Homo sapiens EMX2 (Homeobox protein EMX2)

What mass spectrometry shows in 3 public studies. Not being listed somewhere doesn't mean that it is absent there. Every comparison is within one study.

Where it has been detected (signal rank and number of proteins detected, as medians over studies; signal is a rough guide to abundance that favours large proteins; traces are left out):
telencephalic organoids | #2400 of 5900 (1 study)
neural progenitor cells | #2600 of 5700 (1 study)
brain organoids (Homo sapiens with Oropouche virus) | #3400 of 5200 (1 study)
double-positive cells | #3800 of 5800 (1 study)
neurons | #3900 of 5800 (1 study)

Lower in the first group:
brain organoids derived from human induced pluripotent stem cells; prototypic OROV BeAn infection vs mock: 2.7x (n=3)
brain organoids derived from human induced pluripotent stem cells; novel reassortant OROV infection vs mock: 1.9x (n=3)
hSYN1::dTomato-positive cells FACS-sorted from telencephalic organoids grown from human H9 dual reporter stem cells; day 120 vs day 40 in hSYN1::dTomato+ neurons: 1.5x (n=3)
intact dorsal forebrain-enriched telencephalic organoids grown from human H9 embryonic stem cells; day 60 vs day 40: 1.6x (n=3)
intact dorsal forebrain-enriched telencephalic organoids grown from human H9 embryonic stem cells; day 90 vs day 60: 1.5x (n=3)

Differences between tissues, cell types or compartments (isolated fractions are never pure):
Homo sapiens; hSYN1::dTomato+ neurons vs SOX2::EGFP+ progenitors at day 40: 2.1x lower (n=3)
Homo sapiens; hSYN1::dTomato+ neurons vs SOX2::EGFP+ progenitors at day 60: 3.3x lower (n=3)

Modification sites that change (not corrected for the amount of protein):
S219 and/or S221 phosphorylation (Q04743): human PANC-1 pancreatic carcinoma cells; vvDD-IL2 vaccinia virus infection vs mock: 1.4x lower (n=4)